Proteins in extracellular vesicles released by human U87 glioblastoma monolayer cultures (DMSO vehicle)

Extracellular vesicles are membrane-bound particles that cells shed into their surroundings, carrying proteins and nucleic acids between cells. Here vesicles were isolated by differential centrifugation, ultrafiltration and size-exclusion chromatography from the serum-free medium of U87 glioblastoma cells grown as 2D monolayers and exposed to DMSO vehicle for 72 hours.

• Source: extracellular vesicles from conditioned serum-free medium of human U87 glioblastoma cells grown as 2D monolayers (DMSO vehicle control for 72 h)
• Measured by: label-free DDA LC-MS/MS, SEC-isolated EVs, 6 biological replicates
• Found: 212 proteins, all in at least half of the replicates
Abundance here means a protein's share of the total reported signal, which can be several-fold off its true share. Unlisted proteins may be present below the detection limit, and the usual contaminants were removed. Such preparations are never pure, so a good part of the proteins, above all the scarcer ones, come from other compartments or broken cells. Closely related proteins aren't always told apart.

Rank,Gene,Protein name,Share (%)
1,ANXA1,Annexin A1,44
2,H3C1,Histone H3.1,7.4
3,GAPDH,Glyceraldehyde-3-phosphate dehydrogenase,6.5
4,UBA52,Ubiquitin-ribosomal protein eL40 fusion protein,5.6
5,RPL12,Large ribosomal subunit protein uL11,2.6
6,RPL7,Large ribosomal subunit protein uL30,2.4
7,ENO1,Alpha-enolase,2.4
8,HNRNPA2B1,Heterogeneous nuclear ribonucleoproteins A2/B1,2
9,CD44,CD44 antigen,1.6
10,ALDOA,Fructose-bisphosphate aldolase A,1.5
11,COL6A3,Collagen alpha-3(VI) chain,1.1
12,H2BC18,Histone H2B type 2-F,0.91
13,YWHAH,14-3-3 protein eta,0.78
14,RAB14,Ras-related protein Rab-14,0.78
15,LGALS3BP,Galectin-3-binding protein,0.75
16,DPYSL2,Dihydropyrimidinase-related protein 2,0.74
17,ACTB,"Actin, cytoplasmic 1",0.74
18,COPA,Coatomer subunit alpha,0.72
19,ITGA3,Integrin alpha-3,0.69
20,GDF15,Growth/differentiation factor 15,0.63
21,MACROH2A1,Core histone macro-H2A.1,0.63
22,KRT18,"Keratin, type I cytoskeletal 18",0.57
23,EEF1A1,Elongation factor 1-alpha 1,0.5
24,RPL4,Large ribosomal subunit protein uL4,0.5
25,MVP,Major vault protein,0.44
26,PKM,Pyruvate kinase PKM,0.43
27,PRDX1,Peroxiredoxin-1,0.41
28,RPL6,Large ribosomal subunit protein eL6,0.39
29,NCL,Nucleolin,0.37
30,GNG12,Guanine nucleotide-binding protein G(I)/G(S)/G(O) subunit gamma-12,0.36
31,COL6A2,Collagen alpha-2(VI) chain,0.36
32,VAMP3,Vesicle-associated membrane protein 3,0.35
33,HTRA1,Serine protease HTRA1,0.35
34,ATIC,Bifunctional purine biosynthesis protein ATIC,0.32
35,VAMP5,Vesicle-associated membrane protein 5,0.31
36,HNRNPC,Heterogeneous nuclear ribonucleoproteins C1/C2,0.31
37,PFKP,"ATP-dependent 6-phosphofructokinase, platelet type",0.29
38,ARHGEF2,Rho guanine nucleotide exchange factor 2,0.27
39,NAMPT,Nicotinamide phosphoribosyltransferase,0.26
40,TMSB4X,Thymosin beta-4,0.26
41,ADGRE5,Adhesion G protein-coupled receptor E5,0.26
42,ATP2B1,Plasma membrane calcium-transporting ATPase 1,0.26
43,GNAI2,Guanine nucleotide-binding protein G(i) subunit alpha-2,0.23
44,RPL18A,Large ribosomal subunit protein eL20,0.23
45,STXBP3,Syntaxin-binding protein 3,0.22
46,DYNC1H1,Cytoplasmic dynein 1 heavy chain 1,0.22
47,MFGE8,Lactadherin,0.21
48,DDX3X,ATP-dependent RNA helicase DDX3X,0.19
49,H4C1,Histone H4,0.19
50,AKR1B1,Aldo-keto reductase family 1 member B1,0.19
51,FASN,Fatty acid synthase,0.18
52,RUVBL1,RuvB-like 1,0.17
53,ANXA2,Annexin A2,0.16
54,NARS1,"Asparagine--tRNA ligase, cytoplasmic",0.16
55,FN1,Fibronectin,0.15
56,H2AC20,Histone H2A type 2-C,0.15
57,EEF1G,Elongation factor 1-gamma,0.13
58,TUBA1A,Tubulin alpha-1A chain,0.13
59,H2AZ2,Histone H2A.V,0.12
60,EDIL3,EGF-like repeat and discoidin I-like domain-containing protein 3,0.11
61,ITGB1,Integrin beta-1,0.11
62,ATP1A1,Sodium/potassium-transporting ATPase subunit alpha-1,0.1
63,SLC16A3,Monocarboxylate transporter 4,0.1
64,LDHA,L-lactate dehydrogenase A chain,0.094
65,RPL3,Large ribosomal subunit protein uL3,0.089
66,SLC3A2,Amino acid transporter heavy chain SLC3A2,0.088
67,STOM,Stomatin,0.082
68,KRT8,"Keratin, type II cytoskeletal 8",0.081
69,RP2,Protein XRP2,0.077
70,RPS16,Small ribosomal subunit protein uS9,0.076
71,TOP1,DNA topoisomerase 1,0.074
72,GNG5,Guanine nucleotide-binding protein G(I)/G(S)/G(O) subunit gamma-5,0.074
73,CD99,CD99 antigen,0.073
74,BASP1,Brain acid soluble protein 1,0.073
75,S100A6,Protein S100-A6,0.069
76,COL6A1,Collagen alpha-1(VI) chain,0.068
77,EEF2,Elongation factor 2,0.068
78,S100A9,Protein S100-A9,0.066
79,HSP90AB1,Heat shock protein HSP 90-beta,0.065
80,PDCD6IP,Programmed cell death 6-interacting protein,0.062
81,AP2M1,AP-2 complex subunit mu,0.061
82,RPS13,Small ribosomal subunit protein uS15,0.06
83,VAT1,Synaptic vesicle membrane protein VAT-1 homolog,0.06
84,NT5E,5'-nucleotidase,0.06
85,JUP,Junction plakoglobin,0.059
86,HSPA1B,Heat shock 70 kDa protein 1B,0.057
87,SLC25A6,ADP/ATP translocase 3,0.056
88,CTTN,Src substrate cortactin,0.054
89,CCT7,T-complex protein 1 subunit eta,0.053
90,MSN,Moesin,0.052
91,PPIA,Peptidyl-prolyl cis-trans isomerase A,0.05
92,CYBRD1,Plasma membrane ascorbate-dependent reductase CYBRD1,0.048
93,PIP4K2B,Phosphatidylinositol 5-phosphate 4-kinase type-2 beta,0.047
94,YWHAZ,14-3-3 protein zeta/delta,0.047
95,RPL27A,Large ribosomal subunit protein uL15,0.047
96,MYO1C,Unconventional myosin-Ic,0.046
97,RPS2,Small ribosomal subunit protein uS5,0.045
98,PRDX6,Peroxiredoxin-6,0.045
99,ITGA5,Integrin alpha-5,0.042
100,YWHAQ,14-3-3 protein theta,0.042
101,RPL8,Large ribosomal subunit protein uL2,0.041
102,RAB13,Ras-related protein Rab-13,0.039
103,RPS4X,"Small ribosomal subunit protein eS4, X isoform",0.038
104,ARG1,Arginase-1,0.038
105,HSPA8,Heat shock cognate 71 kDa protein,0.035
106,PTGFRN,Prostaglandin F2 receptor negative regulator,0.033
107,VIM,Vimentin,0.032
108,AHNAK,Neuroblast differentiation-associated protein AHNAK,0.032
109,EIF3A,Eukaryotic translation initiation factor 3 subunit A,0.031
110,CFL1,Cofilin-1,0.031
111,TNC,Tenascin,0.03
112,RAP1B,Ras-related protein Rap-1b,0.029
113,NRP1,Neuropilin-1,0.028
114,HLA-A,"HLA class I histocompatibility antigen, A alpha chain",0.027
115,RSL1D1,Ribosomal L1 domain-containing protein 1,0.026
116,PSMA1,Proteasome subunit alpha type-1,0.025
117,DOCK10,Dedicator of cytokinesis protein 10,0.024
118,PKP1,Plakophilin-1,0.024
119,CLTC,Clathrin heavy chain 1,0.023
120,RPS3A,Small ribosomal subunit protein eS1,0.023
121,PHGDH,D-3-phosphoglycerate dehydrogenase,0.022
122,FBL,rRNA 2'-O-methyltransferase fibrillarin,0.022
123,NPTN,Neuroplastin,0.021
124,SLC1A5,Neutral amino acid transporter B(0),0.02
125,FLNC,Filamin-C,0.019
126,PTX3,Pentraxin-related protein PTX3,0.018
127,H1-3,Histone H1.3,0.018
128,DDX17,Probable ATP-dependent RNA helicase DDX17,0.017
129,RPL15,Large ribosomal subunit protein eL15,0.017
130,EPB41L2,Band 4.1-like protein 2,0.017
131,PGK1,Phosphoglycerate kinase 1,0.016
132,LGALS7,Galectin-7,0.016
133,ANXA5,Annexin A5,0.016
134,S100A11,Protein S100-A11,0.016
135,RPL7A,Large ribosomal subunit protein eL8,0.016
136,TMEM119,Transmembrane protein 119,0.016
137,LAMA5,Laminin subunit alpha-5,0.016
138,HSPB1,Heat shock protein beta-1,0.016
139,STK10,Serine/threonine-protein kinase 10,0.015
140,GNB4,Guanine nucleotide-binding protein subunit beta-4,0.015
141,EIF4G2,Eukaryotic translation initiation factor 4 gamma 2,0.014
142,COL1A2,Collagen alpha-2(I) chain,0.014
143,RHOG,Rho-related GTP-binding protein RhoG,0.014
144,UBA2,SUMO-activating enzyme subunit 2,0.013
145,WNT5A,Protein Wnt-5a,0.012
146,NCCRP1,F-box only protein 50,0.012
147,RPS9,Small ribosomal subunit protein uS4,0.012
148,LDHB,L-lactate dehydrogenase B chain,0.012
149,RPL10A,Large ribosomal subunit protein uL1,0.011
150,TUBB,Tubulin beta chain,0.011
151,RPS25,Small ribosomal subunit protein eS25,0.011
152,NQO1,NAD(P)H dehydrogenase [quinone] 1,0.011
153,FLNA,Filamin-A,0.011
154,PRKAR2A,cAMP-dependent protein kinase type II-alpha regulatory subunit,0.011
155,TKT,Transketolase,0.01
156,SLC43A3,Equilibrative nucleobase transporter 1,0.01
157,LYZ,Lysozyme C,0.01
158,RPSA,Small ribosomal subunit protein uS2,0.01
159,HLA-C,"HLA class I histocompatibility antigen, C alpha chain",0.0093
160,AKR1C1,Aldo-keto reductase family 1 member C1,0.0092
161,CCT4,T-complex protein 1 subunit delta,0.0089
162,RPL14,Large ribosomal subunit protein eL14,0.0086
163,SCAMP2,Secretory carrier-associated membrane protein 2,0.0085
164,LAMA4,Laminin subunit alpha-4,0.0082
165,RPL10,Large ribosomal subunit protein uL16,0.0077
166,ACLY,ATP-citrate synthase,0.0076
167,RPL5,Large ribosomal subunit protein uL18,0.0075
168,DDX5,Probable ATP-dependent RNA helicase DDX5,0.0072
169,DHX9,ATP-dependent RNA helicase A,0.0071
170,A2ML1,Alpha-2-macroglobulin-like protein 1,0.0069
171,TXN,Thioredoxin,0.0065
172,RPL34,Large ribosomal subunit protein eL34,0.0065
173,CNP,"2',3'-cyclic-nucleotide 3'-phosphodiesterase",0.0065
174,MTHFD1,"C-1-tetrahydrofolate synthase, cytoplasmic",0.0064
175,SARS1,"Serine--tRNA ligase, cytoplasmic",0.0061
176,HSPA9,"Stress-70 protein, mitochondrial",0.006
177,PSMA2,Proteasome subunit alpha type-2,0.0057
178,ATP2B4,Plasma membrane calcium-transporting ATPase 4,0.0056
179,RAB8B,Ras-related protein Rab-8B,0.0056
180,MYH9,Myosin-9,0.0054
181,TFRC,Transferrin receptor protein 1,0.0052
182,RPS26,Small ribosomal subunit protein eS26,0.0052
183,RPS14,Small ribosomal subunit protein uS11,0.005
184,RACK1,Small ribosomal subunit protein RACK1,0.005
185,UBR4,E3 ubiquitin-protein ligase UBR4,0.0049
186,RPL30,Large ribosomal subunit protein eL30,0.0049
187,DDX21,Nucleolar RNA helicase 2,0.0048
188,TARDBP,TAR DNA-binding protein 43,0.0047
189,DSP,Desmoplakin,0.0047
190,CTSD,Cathepsin D,0.0045
191,HADHB,"Trifunctional enzyme subunit beta, mitochondrial",0.0044
192,IGSF8,Immunoglobulin superfamily member 8,0.0044
193,RPS8,Small ribosomal subunit protein eS8,0.0043
194,SND1,Staphylococcal nuclease domain-containing protein 1,0.0043
195,WDR1,WD repeat-containing protein 1,0.0041
196,NPM1,Nucleophosmin,0.004
197,TGFBI,Transforming growth factor-beta-induced protein ig-h3,0.0038
198,TLN1,Talin-1,0.0035
199,AARS1,"Alanine--tRNA ligase, cytoplasmic",0.0035
200,PKP3,Plakophilin-3,0.0033
201,CLMP,CXADR-like membrane protein,0.0028
202,UBA1,Ubiquitin-like modifier-activating enzyme 1,0.0027
203,RPL13,Large ribosomal subunit protein eL13,0.0024
204,TPI1,Triosephosphate isomerase,0.0021
205,RPL32,Large ribosomal subunit protein eL32,0.002
206,KRAS,GTPase KRas,0.0017
207,RPL19,Large ribosomal subunit protein eL19,0.0016
208,IDH1,Isocitrate dehydrogenase [NADP] cytoplasmic,0.0015
209,SLC38A1,Sodium-coupled neutral amino acid symporter 1,0.0015
210,RPS5,Small ribosomal subunit protein uS7,0.0013
211,SLC16A1,Monocarboxylate transporter 1,0.00091
212,SRSF6,Serine/arginine-rich splicing factor 6,0.00071

Annexin A1 dominates, and vesicle-associated membrane proteins such as CD44, integrin alpha-3, lactadherin (MFGE8), VAMP3 and VAMP5 are present. Histones, ribosomal proteins and glycolytic enzymes also rank high; such intracellular proteins are commonly recovered in size-exclusion vesicle preparations and may partly reflect co-isolated non-vesicular material.